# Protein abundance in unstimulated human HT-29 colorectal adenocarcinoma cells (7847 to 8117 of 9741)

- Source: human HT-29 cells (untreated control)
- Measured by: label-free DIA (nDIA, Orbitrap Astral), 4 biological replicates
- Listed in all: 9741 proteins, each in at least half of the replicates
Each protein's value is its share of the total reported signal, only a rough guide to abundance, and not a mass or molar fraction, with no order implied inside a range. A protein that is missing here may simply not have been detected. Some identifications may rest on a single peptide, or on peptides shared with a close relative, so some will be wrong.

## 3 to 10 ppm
- AADAC [P22760]
- ABHD2 [P08910]
- ACVR1B [P36896]
- ADCK1 [Q86TW2]
- AMMECR1L [Q6DCA0]
- ANKIB1 [Q9P2G1]
- ANKRD16 [Q6P6B7]
- ANKRD40 [Q6AI12]
- ANTXR2 [P58335]
- AOAH [P28039]
- AOC1 [P19801]
- APOE [P02649]
- ARHGAP10 [A1A4S6]
- ARL13B [Q3SXY8]
- ARL14EP [Q8N8R7]
- ARMCX5 [Q6P1M9]
- ARSD [P51689]
- ASB8 [Q9H765]
- ATG4C [Q96DT6]
- ATXN7 [O15265]
- BCOR [Q6W2J9]
- BIRC5 [O15392]
- BLNK [Q8WV28]
- BMAL1 [O00327]
- BMI1 [P35226]
- C18orf32 [Q8TCD1]
- C1orf21 [Q9H246]
- CA8 [P35219]
- CALML5 [Q9NZT1]
- CBLC [Q9ULV8]
- CCDC120 [Q96HB5]
- CCDC57 [Q2TAC2]
- CCDC61 [Q9Y6R9]
- CDC6 [Q99741]
- CDK19 [Q9BWU1]
- CDK2AP1 [O14519]
- CDKN2C [P42773]
- CENPE [Q02224]
- CEP135 [Q66GS9]
- CES2 [O00748]
- CFTR [P13569]
- CLSPN [Q9HAW4]
- CNNM2 [Q9H8M5]
- CPNE7 [Q9UBL6]
- CPTP [Q5TA50]
- CRACR2B [Q8N4Y2]
- CRLS1 [Q9UJA2]
- CRY2 [Q49AN0]
- CYP3A4 [P08684]
- CYP4F12 [Q9HCS2]
- CYTH3 [O43739]
- DAAM1 [Q9Y4D1]
- DCAF4 [Q8WV16]
- DEPDC5 [O75140]
- DGKQ [P52824]
- DHX58 [Q96C10]
- DNAH10 [Q8IVF4]
- DNAL4 [O96015]
- DOCK4 [Q8N1I0]
- DOLK [Q9UPQ8]
- DPH3 [Q96FX2]
- DTL [Q9NZJ0]
- DTNA [Q9Y4J8]
- DTX2 [Q86UW9]
- DUSP16 [Q9BY84]
- E2F6 [O75461]
- EDN1 [P05305]
- EIF2AK3 [Q9NZJ5]
- ELK1 [P19419]
- ENC1 [O14682]
- ESCO2 [Q56NI9]
- F13A1 [P00488]
- FAM193A [P78312]
- FAM210B [Q96KR6]
- FAM219B [Q5XKK7]
- FAM3A [P98173]
- FAM76A [Q8TAV0]
- FANCB [Q8NB91]
- FBXL17 [Q9UF56]
- FBXO33 [Q7Z6M2]
- FBXO46 [Q6PJ61]
- FGF19 [O95750]
- FHIP1A [Q05DH4]
- FLRT3 [Q9NZU0]
- FOLR1 [P15328]
- FRMD4A [Q9P2Q2]
- FSD1L [Q9BXM9]
- FUT4 [P22083]
- GALNT16 [Q8N428]
- GALNT6 [Q8NCL4]
- GPAM [Q9HCL2]
- GPATCH2 [Q9NW75]
- GPBP1 [Q86WP2]
- GRAMD2B [Q96HH9]
- GRB10 [Q13322]
- GSDMB [Q8TAX9]
- GTF3A [Q92664]
- HACD1 [B0YJ81]
- HAUS7 [Q99871]
- HOMER3 [Q9NSC5]
- HOXA11 [P31270]
- HOXB4 [P17483]
- HYKK [A2RU49]
- IGSF1 [Q8N6C5]
- IQCC [Q4KMZ1]
- IQSEC1 [Q6DN90]
- IRF5 [Q13568]
- ITGB1BP1 [O14713]
- KAT2B [Q92831]
- KBTBD6 [Q86V97]
- KDM5B [Q9UGL1]
- KDM8 [Q8N371]
- KIAA1958 [Q8N8K9]
- KLHL25 [Q9H0H3]
- LACC1 [Q8IV20]
- LIMK1 [P53667]
- LNX1 [Q8TBB1]
- LPIN3 [Q9BQK8]
- LSM11 [P83369]
- MAML1 [Q92585]
- MAML3 [Q96JK9]
- MAP7D3 [Q8IWC1]
- MAPKBP1 [O60336]
- MAST3 [O60307]
- MEIS1 [O00470]
- MELTF [P08582]
- MFSD8 [Q8NHS3]
- MIER3 [Q7Z3K6]
- MINDY4 [Q4G0A6]
- MMP7 [P09237]
- MOCOS [Q96EN8]
- MSL3B [P0C860]
- MT-ND6 [P03923]
- MTARC1 [Q5VT66]
- MTBP [Q96DY7]
- MUL1 [Q969V5]
- N4BP2 [Q86UW6]
- NAA80 [Q93015]
- NAAA [Q02083]
- NEIL2 [Q969S2]
- NOMO1 [Q15155]
- NRGN [Q92686]
- NSD1 [Q96L73]
- NTAN1 [Q96AB6]
- NXT2 [Q9NPJ8]
- OBI1 [Q5W0B1]
- OIP5 [O43482]
- ORC1 [Q13415]
- OXCT1 [P55809]
- PAAT [Q9H8K7]
- PACC1 [Q9H813]
- PCGF6 [Q9BYE7]
- PDCD7 [Q8N8D1]
- PDK4 [Q16654]
- PER2 [O15055]
- PEX7 [O00628]
- PHF12 [Q96QT6]
- PIGB [Q92521]
- PIGN [O95427]
- PLCL2 [Q9UPR0]
- PLEKHM1 [Q9Y4G2]
- PLXNB3 [Q9ULL4]
- POLR3H [Q9Y535]
- PPP1R1B [Q9UD71]
- PRAP1 [Q96NZ9]
- PRKAB2 [O43741]
- PRSS23 [O95084]
- PSMC3IP [Q9P2W1]
- PTPRB [P23467]
- R3HDM2 [Q9Y2K5]
- RAB19 [A4D1S5]
- RAB3A [P20336]
- RAB40C [Q96S21]
- RAC3 [P60763]
- RCBTB1 [Q8NDN9]
- RELL1 [Q8IUW5]
- RFFL [Q8WZ73]
- RGS19 [P49795]
- RHBDD1 [Q8TEB9]
- RND3 [P61587]
- RNF10 [Q8N5U6]
- RNF6 [Q9Y252]
- RTN4R [Q9BZR6]
- RTP4 [Q96DX8]
- SCEL [O95171]
- SDHAF3 [Q9NRP4]
- SEMA3A [Q14563]
- SENP7 [Q9BQF6]
- SERPINE2 [P07093]
- SESN1 [Q9Y6P5]
- SESN3 [P58005]
- SETD9 [Q8NE22]
- SFT2D1 [Q8WV19]
- SGO1 [Q5FBB7]
- SINHCAF [Q9NP50]
- SIX4 [Q9UIU6]
- SKA1 [Q96BD8]
- SLC12A8 [A0AV02]
- SLC25A35 [Q3KQZ1]
- SLC25A46 [Q96AG3]
- SLC35C2 [Q9NQQ7]
- SLC36A1 [Q7Z2H8]
- SLC37A3 [Q8NCC5]
- SLC39A4 [Q6P5W5]
- SLC44A3 [Q8N4M1]
- SLC5A6 [Q9Y289]
- SLC9A7 [Q96T83]
- SLCO4A1 [Q96BD0]
- SLF2 [Q8IX21]
- SMPD2 [O60906]
- SMPDL3A [Q92484]
- SNX16 [P57768]
- SORBS1 [Q9BX66]
- SPRED1 [Q7Z699]
- SS18L1 [O75177]
- STARD3 [Q14849]
- STX19 [Q8N4C7]
- STYX [Q8WUJ0]
- SUMO3 [P55854]
- SUOX [P51687]
- TAFAZZIN [Q16635]
- TCF3 [P15923]
- TDG [Q13569]
- TECPR2 [O15040]
- TENM3 [Q9P273]
- TERF1 [P54274]
- TFF3 [Q07654]
- TGFB1I1 [O43294]
- THRB [P10828]
- THSD4 [Q6ZMP0]
- TIPIN [Q9BVW5]
- TLCD1 [Q96CP7]
- TMCO4 [Q5TGY1]
- TMEM18 [Q96B42]
- TMEM184A [Q6ZMB5]
- TMEM237 [Q96Q45]
- TMEM67 [Q5HYA8]
- TNFAIP8L1 [Q8WVP5]
- TNFAIP8L3 [Q5GJ75]
- TSKU [Q8WUA8]
- TTC14 [Q96N46]
- TVP23C [Q96ET8]
- UBE2B [P63146]
- UBTD2 [Q8WUN7]
- UBXN8 [O00124]
- USP1 [O94782]
- USP18 [Q9UMW8]
- VGLL4 [Q14135]
- VHL [P40337]
- VSIG10L [Q86VR7]
- VWA2 [Q5GFL6]
- WDR20 [Q8TBZ3]
- WHAMM [Q8TF30]
- WNK4 [Q96J92]
- XRCC3 [O43542]
- XYLT2 [Q9H1B5]
- ZBED5 [Q49AG3]
- ZBTB1 [Q9Y2K1]
- ZBTB10 [Q96DT7]
- ZBTB21 [Q9ULJ3]
- ZBTB48 [P10074]
- ZFP62 [Q8NB50]
- ZMYM1 [Q5SVZ6]
- ZNF121 [P58317]
- ZNF146 [Q15072]
- ZNF224 [Q9NZL3]
- ZNF324 [O75467]
- ZNF331 [Q9NQX6]
- ZNF516 [Q92618]
- ZNF865 [P0CJ78]
- ZRSR2 [Q15696]